**CGB3 Choriogonadotropin subunit beta 3 in Homo sapiens**

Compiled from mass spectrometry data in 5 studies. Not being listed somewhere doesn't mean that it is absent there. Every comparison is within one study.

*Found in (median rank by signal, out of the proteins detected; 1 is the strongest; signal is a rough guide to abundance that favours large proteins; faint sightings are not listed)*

U2OS cells; #4700 of 7400 (1 study)

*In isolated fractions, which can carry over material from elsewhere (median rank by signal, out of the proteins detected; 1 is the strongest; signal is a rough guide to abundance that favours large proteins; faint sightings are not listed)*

JEG-3 cells, extracellular vesicles; #110 of 1600 (1 study)
JEG-3 cells, extracellular vesicles (Homo sapiens with Zika virus); #140 of 1600 (1 study)
colorectal cancer cell lines, culture medium; #1100 of 4100 (1 study)

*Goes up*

elesclomol with CuCl2 vs vehicle (DMSO), in human HT-1080 fibrosarcoma cells: 2.2-fold (n=3)

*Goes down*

Torin vs DMSO, in cultured human cells (FamC set): 1.4-fold (n=4)